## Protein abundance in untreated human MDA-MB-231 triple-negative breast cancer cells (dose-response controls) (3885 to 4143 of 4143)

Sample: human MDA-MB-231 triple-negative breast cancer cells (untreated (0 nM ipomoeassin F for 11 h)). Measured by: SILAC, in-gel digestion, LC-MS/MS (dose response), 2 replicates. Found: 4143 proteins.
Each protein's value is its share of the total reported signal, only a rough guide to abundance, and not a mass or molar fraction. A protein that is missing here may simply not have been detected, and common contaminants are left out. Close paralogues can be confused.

* FKBP15 FK506-binding protein 15: 0.7 ppm, seen in 1 of 2
* BUD13 BUD13 homolog: 0.7 ppm, seen in 1 of 2
* TSC22D2 TSC22 domain family protein 2: 0.7 ppm, seen in 1 of 2
* SHC1 SHC-transforming protein 1: 0.69 ppm
* PRH1 Salivary acidic proline-rich phosphoprotein 1/2: 0.69 ppm, seen in 1 of 2
* TOM1 Target of Myb1 membrane trafficking protein: 0.69 ppm, seen in 1 of 2
* SCO2 Protein SCO2 homolog, mitochondrial: 0.68 ppm, seen in 1 of 2
* WDR26 WD repeat-containing protein 26: 0.68 ppm
* CAAP1 Caspase activity and apoptosis inhibitor 1: 0.67 ppm
* ZNF592 Zinc finger protein 592: 0.66 ppm, seen in 1 of 2
* MINDY3 Ubiquitin carboxyl-terminal hydrolase MINDY-3: 0.66 ppm, seen in 1 of 2
* KIF14 Kinesin-like protein KIF14: 0.66 ppm
* BIN1 Myc box-dependent-interacting protein 1: 0.65 ppm, seen in 1 of 2
* ACBD6 Acyl-CoA-binding domain-containing protein 6: 0.65 ppm, seen in 1 of 2
* DHX32 Putative pre-mRNA-splicing factor ATP-dependent RNA helicase DHX32: 0.65 ppm
* CNEP1R1 Nuclear envelope phosphatase-regulatory subunit 1: 0.65 ppm, seen in 1 of 2
* COG5 Conserved oligomeric Golgi complex subunit 5: 0.65 ppm, seen in 1 of 2
* RPL22L1 Ribosomal protein eL22-like: 0.65 ppm, seen in 1 of 2
* TIMP1 Metalloproteinase inhibitor 1: 0.65 ppm
* RAB38 Ras-related protein Rab-38: 0.65 ppm, seen in 1 of 2
* ELP6 Elongator complex protein 6: 0.64 ppm, seen in 1 of 2
* CARMIL1 F-actin-uncapping protein LRRC16A: 0.64 ppm, seen in 1 of 2
* RNGTT mRNA-capping enzyme: 0.64 ppm, seen in 1 of 2
* BNIP3L BCL2/adenovirus E1B 19 kDa protein-interacting protein 3-like: 0.64 ppm, seen in 1 of 2
* HAUS7 HAUS augmin-like complex subunit 7: 0.63 ppm, seen in 1 of 2
* CAMSAP2 Calmodulin-regulated spectrin-associated protein 2: 0.63 ppm
* PHRF1 PHD and RING finger domain-containing protein 1: 0.63 ppm
* NOP9 Nucleolar protein 9: 0.63 ppm
* IAH1 Isoamyl acetate-hydrolyzing esterase 1 homolog: 0.62 ppm, seen in 1 of 2
* ORC2 Origin recognition complex subunit 2: 0.62 ppm, seen in 1 of 2
* SLC35F2 Solute carrier family 35 member F2: 0.62 ppm, seen in 1 of 2
* KAT7 Histone acetyltransferase KAT7: 0.62 ppm, seen in 1 of 2
* COG4 Conserved oligomeric Golgi complex subunit 4: 0.62 ppm, seen in 1 of 2
* LPCAT3 Lysophospholipid acyltransferase 5: 0.62 ppm, seen in 1 of 2
* WNK1 Serine/threonine-protein kinase WNK1: 0.62 ppm
* ARID1A AT-rich interactive domain-containing protein 1A: 0.62 ppm, seen in 1 of 2
* PPTC7 Protein phosphatase PTC7 homolog: 0.62 ppm, seen in 1 of 2
* SYF2 Pre-mRNA-splicing factor SYF2: 0.62 ppm
* C17orf75 Protein Njmu-R1: 0.61 ppm, seen in 1 of 2
* RNF138 E3 ubiquitin-protein ligase RNF138: 0.61 ppm
* DDX55 ATP-dependent RNA helicase DDX55: 0.61 ppm
* RASAL2 Ras GTPase-activating protein nGAP: 0.6 ppm, seen in 1 of 2
* ARL15 ADP-ribosylation factor-like protein 15: 0.6 ppm, seen in 1 of 2
* COIL Coilin: 0.6 ppm, seen in 1 of 2
* STARD7 StAR-related lipid transfer protein 7, mitochondrial: 0.59 ppm, seen in 1 of 2
* CTU1 Cytoplasmic tRNA 2-thiolation protein 1: 0.59 ppm, seen in 1 of 2
* MED10 Mediator of RNA polymerase II transcription subunit 10: 0.59 ppm, seen in 1 of 2
* NSUN4 5-cytosine rRNA methyltransferase NSUN4: 0.58 ppm, seen in 1 of 2
* SHOC2 Leucine-rich repeat protein SHOC-2: 0.58 ppm, seen in 1 of 2
* CHD2 Chromodomain-helicase-DNA-binding protein 2: 0.58 ppm, seen in 1 of 2
* RIF1 Telomere-associated protein RIF1: 0.58 ppm
* CENPS Centromere protein S: 0.58 ppm, seen in 1 of 2
* PAPOLA/PAPOLG Poly(A) polymerase alpha: 0.57 ppm
* BABAM2 BRISC and BRCA1-A complex member 2: 0.57 ppm, seen in 1 of 2
* SELENOF Selenoprotein F: 0.57 ppm
* BORCS7 BLOC-1-related complex subunit 7: 0.57 ppm
* KDM3B Lysine-specific demethylase 3B: 0.56 ppm, seen in 1 of 2
* ANAPC4 Anaphase-promoting complex subunit 4: 0.56 ppm, seen in 1 of 2
* GGA2 ADP-ribosylation factor-binding protein GGA2: 0.56 ppm, seen in 1 of 2
* ELL RNA polymerase II elongation factor ELL: 0.56 ppm
* CLASP1 CLIP-associating protein 1: 0.56 ppm, seen in 1 of 2
* AKAP13 A-kinase anchor protein 13: 0.56 ppm, seen in 1 of 2
* UCKL1 Uridine-cytidine kinase-like 1: 0.55 ppm
* PNMA2 Paraneoplastic antigen Ma2: 0.55 ppm, seen in 1 of 2
* STING1 Stimulator of interferon genes protein: 0.54 ppm, seen in 1 of 2
* TMT1A Thiol S-methyltransferase TMT1A: 0.54 ppm, seen in 1 of 2
* SYNJ1 Synaptojanin-1: 0.54 ppm, seen in 1 of 2
* ZFAND5 AN1-type zinc finger protein 5: 0.53 ppm
* SYNGR1 Synaptogyrin-1: 0.53 ppm, seen in 1 of 2
* AMOTL2 Angiomotin-like protein 2: 0.53 ppm
* CDCA4 Cell division cycle-associated protein 4: 0.53 ppm, seen in 1 of 2
* INPP1 Inositol polyphosphate 1-phosphatase: 0.53 ppm, seen in 1 of 2
* FAM98C Protein FAM98C: 0.52 ppm, seen in 1 of 2
* RUNX1 Runt-related transcription factor 1: 0.52 ppm, seen in 1 of 2
* SFT2D3 Vesicle transport protein SFT2C: 0.51 ppm, seen in 1 of 2
* VPS26B Vacuolar protein sorting-associated protein 26B: 0.51 ppm, seen in 1 of 2
* DNAAF5 Dynein axonemal assembly factor 5: 0.51 ppm
* NSMCE3 Non-structural maintenance of chromosomes element 3 homolog: 0.51 ppm, seen in 1 of 2
* ATG101 Autophagy-related protein 101: 0.51 ppm, seen in 1 of 2
* CDK7 Cyclin-dependent kinase 7: 0.51 ppm
* MEAF6 Chromatin modification-related protein MEAF6: 0.5 ppm
* TYSND1 Peroxisomal leader peptide-processing protease: 0.5 ppm
* NBN Nibrin: 0.5 ppm, seen in 1 of 2
* XXYLT1 Xyloside xylosyltransferase 1: 0.49 ppm, seen in 1 of 2
* OTUB2 Ubiquitin thioesterase OTUB2: 0.49 ppm, seen in 1 of 2
* BORCS8 BLOC-1-related complex subunit 8: 0.49 ppm, seen in 1 of 2
* SIL1 Nucleotide exchange factor SIL1: 0.49 ppm, seen in 1 of 2
* UPF2 Regulator of nonsense transcripts 2: 0.49 ppm, seen in 1 of 2
* FOSL2 Fos-related antigen 2: 0.48 ppm, seen in 1 of 2
* BCL9L B-cell CLL/lymphoma 9-like protein: 0.47 ppm, seen in 1 of 2
* QRICH1 Transcriptional regulator QRICH1: 0.47 ppm, seen in 1 of 2
* CNOT2 CCR4-NOT transcription complex subunit 2: 0.47 ppm, seen in 1 of 2
* GPAT4 Glycerol-3-phosphate acyltransferase 4: 0.47 ppm, seen in 1 of 2
* PRCC Proline-rich protein PRCC: 0.47 ppm
* MINK1 Misshapen-like kinase 1: 0.46 ppm
* ETFDH Electron transfer flavoprotein-ubiquinone oxidoreductase, mitochondrial: 0.46 ppm, seen in 1 of 2
* FHOD1 FH1/FH2 domain-containing protein 1: 0.46 ppm
* UPRT Uracil phosphoribosyltransferase homolog: 0.46 ppm, seen in 1 of 2
* TPPP3 Tubulin polymerization-promoting protein family member 3: 0.45 ppm
* PUS1 Pseudouridylate synthase 1 homolog: 0.45 ppm, seen in 1 of 2
* CDC23 Cell division cycle protein 23 homolog: 0.45 ppm, seen in 1 of 2
* SNX17 Sorting nexin-17: 0.44 ppm, seen in 1 of 2
* CLCC1 Chloride channel CLIC-like protein 1: 0.44 ppm
* CXorf38 Uncharacterized protein CXorf38: 0.43 ppm
* NOL9 Polynucleotide 5'-hydroxyl-kinase NOL9: 0.43 ppm, seen in 1 of 2
* ITPRID2 Protein ITPRID2: 0.42 ppm
* RBM6 RNA-binding protein 6: 0.42 ppm, seen in 1 of 2
* GULP1 PTB domain-containing engulfment adapter protein 1: 0.41 ppm, seen in 1 of 2
* ELOA Elongin-A: 0.41 ppm
* GAA Lysosomal alpha-glucosidase: 0.41 ppm
* BOD1L1 Biorientation of chromosomes in cell division protein 1-like 1: 0.41 ppm, seen in 1 of 2
* FAM118B Protein FAM118B: 0.41 ppm, seen in 1 of 2
* RHOF Rho-related GTP-binding protein RhoF: 0.41 ppm, seen in 1 of 2
* FECH Ferrochelatase, mitochondrial: 0.41 ppm, seen in 1 of 2
* DEGS1 Sphingolipid delta(4)-desaturase DES1: 0.4 ppm
* PINX1 PIN2/TERF1-interacting telomerase inhibitor 1: 0.4 ppm, seen in 1 of 2
* LRRC8E/LRRC8C Volume-regulated anion channel subunit LRRC8E: 0.4 ppm, seen in 1 of 2
* EIF4EBP2 Eukaryotic translation initiation factor 4E-binding protein 2: 0.4 ppm, seen in 1 of 2
* ABCC1 Multidrug resistance-associated protein 1: 0.39 ppm, seen in 1 of 2
* TPBG Trophoblast glycoprotein: 0.39 ppm
* WDR83 WD repeat domain-containing protein 83: 0.39 ppm, seen in 1 of 2
* BCL2L12 Bcl-2-like protein 12: 0.37 ppm, seen in 1 of 2
* SLC5A3 Sodium/myo-inositol cotransporter: 0.36 ppm, seen in 1 of 2
* TRIP11 Thyroid receptor-interacting protein 11: 0.36 ppm, seen in 1 of 2
* SFSWAP Splicing factor, suppressor of white-apricot homolog: 0.36 ppm, seen in 1 of 2
* PLSCR1 Phospholipid scramblase 1: 0.35 ppm, seen in 1 of 2
* GNAQ Guanine nucleotide-binding protein G(q) subunit alpha: 0.34 ppm, seen in 1 of 2
* FBXO28 F-box only protein 28: 0.34 ppm, seen in 1 of 2
* SMAP2 Stromal membrane-associated protein 2: 0.34 ppm, seen in 1 of 2
* GFER FAD-linked sulfhydryl oxidase ALR: 0.33 ppm, seen in 1 of 2
* ATP2C1 Calcium-transporting ATPase type 2C member 1: 0.33 ppm
* MRM1 rRNA methyltransferase 1, mitochondrial: 0.33 ppm, seen in 1 of 2
* MTR Methionine synthase: 0.33 ppm, seen in 1 of 2
* ARL5B ADP-ribosylation factor-like protein 5B: 0.32 ppm, seen in 1 of 2
* GALNT1 Polypeptide N-acetylgalactosaminyltransferase 1: 0.32 ppm, seen in 1 of 2
* POLR1F DNA-directed RNA polymerase I subunit RPA43: 0.32 ppm, seen in 1 of 2
* HMGN3 High mobility group nucleosome-binding domain-containing protein 3: 0.31 ppm, seen in 1 of 2
* GOLGA1 Golgin subfamily A member 1: 0.31 ppm, seen in 1 of 2
* GRAMD2B GRAM domain-containing protein 2B: 0.31 ppm, seen in 1 of 2
* CARNMT1 Carnosine N-methyltransferase: 0.31 ppm, seen in 1 of 2
* DDX10 Probable ATP-dependent RNA helicase DDX10: 0.31 ppm, seen in 1 of 2
* PDLIM2 PDZ and LIM domain protein 2: 0.31 ppm, seen in 1 of 2
* SYDE1 Rho GTPase-activating protein SYDE1: 0.31 ppm, seen in 1 of 2
* HPS3 BLOC-2 complex member HPS3: 0.31 ppm, seen in 1 of 2
* NAPB Beta-soluble NSF attachment protein: 0.3 ppm, seen in 1 of 2
* FAM76A Protein FAM76A: 0.3 ppm, seen in 1 of 2
* PXDN Peroxidasin homolog: 0.29 ppm
* PPDPF Pancreatic progenitor cell differentiation and proliferation factor: 0.29 ppm
* LGALSL Galectin-related protein: 0.28 ppm, seen in 1 of 2
* ALG13 UDP-N-acetylglucosamine transferase subunit ALG13: 0.28 ppm, seen in 1 of 2
* NDUFAF1 Complex I intermediate-associated protein 30, mitochondrial: 0.28 ppm, seen in 1 of 2
* POLR3K DNA-directed RNA polymerase III subunit RPC10: 0.27 ppm, seen in 1 of 2
* NCOR1 Nuclear receptor corepressor 1: 0.27 ppm, seen in 1 of 2
* MYO5A/MYO5C/MYO5B Unconventional myosin-Va: 0.27 ppm, seen in 1 of 2
* MTCL1 Microtubule cross-linking factor 1: 0.26 ppm, seen in 1 of 2
* SENP8 Sentrin-specific protease 8: 0.26 ppm, seen in 1 of 2
* SPRYD7 SPRY domain-containing protein 7: 0.26 ppm, seen in 1 of 2
* CCNB2 G2/mitotic-specific cyclin-B2: 0.25 ppm, seen in 1 of 2
* ADD3 Gamma-adducin: 0.25 ppm, seen in 1 of 2
* FAM210A Protein FAM210A: 0.25 ppm, seen in 1 of 2
* INTS3 Integrator complex subunit 3: 0.25 ppm, seen in 1 of 2
* LTO1 Protein LTO1 homolog: 0.25 ppm
* COQ8A Atypical kinase COQ8A, mitochondrial: 0.24 ppm, seen in 1 of 2
* VKORC1L1 Vitamin K epoxide reductase complex subunit 1-like protein 1: 0.24 ppm, seen in 1 of 2
* ZDHHC20 Palmitoyltransferase ZDHHC20: 0.24 ppm, seen in 1 of 2
* TRAF6 TNF receptor-associated factor 6: 0.24 ppm, seen in 1 of 2
* MTCL2 Microtubule cross-linking factor 2: 0.24 ppm, seen in 1 of 2
* LEMD3 Inner nuclear membrane protein Man1: 0.24 ppm, seen in 1 of 2
* SMARCA2 SWI/SNF-related matrix-associated actin-dependent regulator of chromatin subfamily A member 2: 0.23 ppm, seen in 1 of 2
* DHX38 Pre-mRNA-splicing factor ATP-dependent RNA helicase PRP16: 0.23 ppm, seen in 1 of 2
* DHRS13 Dehydrogenase/reductase SDR family member 13: 0.23 ppm, seen in 1 of 2
* RPTOR Regulatory-associated protein of mTOR: 0.22 ppm, seen in 1 of 2
* WDR33 pre-mRNA 3' end processing protein WDR33: 0.22 ppm, seen in 1 of 2
* CENPQ Centromere protein Q: 0.22 ppm, seen in 1 of 2
* EEF1A2 Elongation factor 1-alpha 2: 0.22 ppm, seen in 1 of 2
* HDHD5 Haloacid dehalogenase-like hydrolase domain-containing 5: 0.22 ppm, seen in 1 of 2
* FBXL12 F-box/LRR-repeat protein 12: 0.22 ppm
* ZFTRAF1 Zinc finger TRAF-type-containing protein 1: 0.22 ppm, seen in 1 of 2
* HECTD1 E3 ubiquitin-protein ligase HECTD1: 0.22 ppm, seen in 1 of 2
* ATP13A2 Polyamine-transporting ATPase 13A2: 0.22 ppm, seen in 1 of 2
* PARD3 Partitioning defective 3 homolog: 0.21 ppm, seen in 1 of 2
* CDK5RAP3 CDK5 regulatory subunit-associated protein 3: 0.21 ppm, seen in 1 of 2
* PDZD8 PDZ domain-containing protein 8: 0.21 ppm
* MAP4K5 Mitogen-activated protein kinase kinase kinase kinase 5: 0.21 ppm, seen in 1 of 2
* POLR2F DNA-directed RNA polymerases I, II, and III subunit RPABC2: 0.21 ppm, seen in 1 of 2
* MIPEP Mitochondrial intermediate peptidase: 0.21 ppm, seen in 1 of 2
* HEATR3 HEAT repeat-containing protein 3: 0.2 ppm, seen in 1 of 2
* BAZ1A Bromodomain adjacent to zinc finger domain protein 1A: 0.2 ppm
* SHTN1 Shootin-1: 0.2 ppm, seen in 1 of 2
* MYCBP2 E3 ubiquitin-protein ligase MYCBP2: 0.19 ppm
* RTL8A/RTL8B Retrotransposon Gag-like protein 8A: 0.18 ppm, seen in 1 of 2
* EML3 Echinoderm microtubule-associated protein-like 3: 0.18 ppm, seen in 1 of 2
* TRIM38 E3 ubiquitin-protein ligase TRIM38: 0.18 ppm, seen in 1 of 2
* TUT7 Terminal uridylyltransferase 7: 0.18 ppm, seen in 1 of 2
* UBR5 E3 ubiquitin-protein ligase UBR5: 0.18 ppm, seen in 1 of 2
* HPS6 BLOC-2 complex member HPS6: 0.18 ppm, seen in 1 of 2
* MIA2 Melanoma inhibitory activity protein 2: 0.17 ppm, seen in 1 of 2
* UFSP2 Ufm1-specific protease 2: 0.16 ppm, seen in 1 of 2
* ATG16L1 Autophagy-related protein 16-1: 0.16 ppm, seen in 1 of 2
* GAS6 Growth arrest-specific protein 6: 0.16 ppm, seen in 1 of 2
* DSN1 Kinetochore-associated protein DSN1 homolog: 0.16 ppm, seen in 1 of 2
* PEG10 Retrotransposon-derived protein PEG10: 0.15 ppm, seen in 1 of 2
* GPAA1 GPI-anchor transamidase component GPAA1: 0.15 ppm, seen in 1 of 2
* STX16 Syntaxin-16: 0.15 ppm, seen in 1 of 2
* DHX37 Probable ATP-dependent RNA helicase DHX37: 0.14 ppm, seen in 1 of 2
* DSG2 Desmoglein-2: 0.14 ppm, seen in 1 of 2
* VPS13A Intermembrane lipid transfer protein VPS13A: 0.14 ppm, seen in 1 of 2
* PARD6B Partitioning defective 6 homolog beta: 0.14 ppm, seen in 1 of 2
* GLUL Glutamine synthetase: 0.14 ppm, seen in 1 of 2
* RSRC2 Arginine/serine-rich coiled-coil protein 2: 0.13 ppm, seen in 1 of 2
* ODR4 Protein odr-4 homolog: 0.13 ppm, seen in 1 of 2
* NAA35 N-alpha-acetyltransferase 35, NatC auxiliary subunit: 0.13 ppm, seen in 1 of 2
* ANAPC5 Anaphase-promoting complex subunit 5: 0.13 ppm, seen in 1 of 2
* BPIFB1 BPI fold-containing family B member 1: 0.12 ppm, seen in 1 of 2
* SIKE1 Suppressor of IKBKE 1: 0.12 ppm, seen in 1 of 2
* GLIPR1 Glioma pathogenesis-related protein 1: 0.12 ppm, seen in 1 of 2
* ELP4 Elongator complex protein 4: 0.12 ppm, seen in 1 of 2
* TASOR Protein TASOR: 0.12 ppm, seen in 1 of 2
* SMARCAD1 SWI/SNF-related matrix-associated actin-dependent regulator of chromatin subfamily A containing DEAD/H box 1: 0.12 ppm, seen in 1 of 2
* MLLT11 Protein AF1q: 0.12 ppm
* UTP20 Small subunit processome component 20 homolog: 0.12 ppm, seen in 1 of 2
* CDCA3 Cell division cycle-associated protein 3: 0.12 ppm, seen in 1 of 2
* PTX3 Pentraxin-related protein PTX3: 0.12 ppm, seen in 1 of 2
* OAS1 2'-5'-oligoadenylate synthase 1: 0.11 ppm, seen in 1 of 2
* TMEM41A Transmembrane protein 41A: 0.11 ppm, seen in 1 of 2
* DNLZ DNL-type zinc finger protein: 0.11 ppm, seen in 1 of 2
* TRAPPC8 Trafficking protein particle complex subunit 8: 0.11 ppm, seen in 1 of 2
* EYA3 Protein phosphatase EYA3: 0.11 ppm, seen in 1 of 2
* CLSPN Claspin: 0.11 ppm, seen in 1 of 2
* INPP4B Inositol polyphosphate 4-phosphatase type II: 0.1 ppm, seen in 1 of 2
* MED6 Mediator of RNA polymerase II transcription subunit 6: 0.1 ppm
* MRPS30 Large ribosomal subunit protein mL65: 0.1 ppm, seen in 1 of 2
* BORCS5 BLOC-1-related complex subunit 5: 0.1 ppm, seen in 1 of 2
* OXSM 3-oxoacyl-[acyl-carrier-protein] synthase, mitochondrial: 0.1 ppm, seen in 1 of 2
* POLR2K DNA-directed RNA polymerases I, II, and III subunit RPABC4: 0.1 ppm, seen in 1 of 2
* TRIM47 E3 ubiquitin-protein ligase TRIM47: 0.1 ppm, seen in 1 of 2
* SLC25A15 Mitochondrial ornithine transporter 1: 0.1 ppm, seen in 1 of 2
* CCND3 G1/S-specific cyclin-D3: 0.098 ppm, seen in 1 of 2
* KIAA1191 Putative monooxygenase p33MONOX: 0.097 ppm, seen in 1 of 2
* INPP5K Inositol polyphosphate 5-phosphatase K: 0.095 ppm, seen in 1 of 2
* RRAGC/RRAGD Ras-related GTP-binding protein C: 0.093 ppm, seen in 1 of 2
* KMT2A Histone-lysine N-methyltransferase 2A: 0.093 ppm, seen in 1 of 2
* NAA38 N-alpha-acetyltransferase 38, NatC auxiliary subunit: 0.091 ppm
* SLC5A6 Sodium-dependent multivitamin transporter: 0.089 ppm, seen in 1 of 2
* NUDT2 Bis(5'-nucleosyl)-tetraphosphatase [asymmetrical]: 0.084 ppm, seen in 1 of 2
* RILPL1 RILP-like protein 1: 0.078 ppm, seen in 1 of 2
* HELZ2 3'-5' exoribonuclease HELZ2: 0.076 ppm, seen in 1 of 2
* CPSF4 Cleavage and polyadenylation specificity factor subunit 4: 0.071 ppm, seen in 1 of 2
* USP15 Ubiquitin carboxyl-terminal hydrolase 15: 0.069 ppm, seen in 1 of 2
* TOMM7 Mitochondrial import receptor subunit TOM7 homolog: 0.061 ppm, seen in 1 of 2
* DIDO1 Death-inducer obliterator 1: 0.056 ppm, seen in 1 of 2
* ANO8 Anoctamin-8: 0.053 ppm, seen in 1 of 2
* TMCO4 Transmembrane and coiled-coil domain-containing protein 4: 0.052 ppm, seen in 1 of 2
* CSPG4 Chondroitin sulfate proteoglycan 4: 0.046 ppm, seen in 1 of 2
* IGFBP1 Insulin-like growth factor-binding protein 1: 0.045 ppm, seen in 1 of 2
* C1GALT1C1 C1GALT1-specific chaperone 1: 0.044 ppm, seen in 1 of 2
* NR2F2/NR2F1 COUP transcription factor 2: 0.044 ppm, seen in 1 of 2
* CEP131 Centrosomal protein of 131 kDa: 0.034 ppm, seen in 1 of 2
* HTT Huntingtin: 0.024 ppm, seen in 1 of 2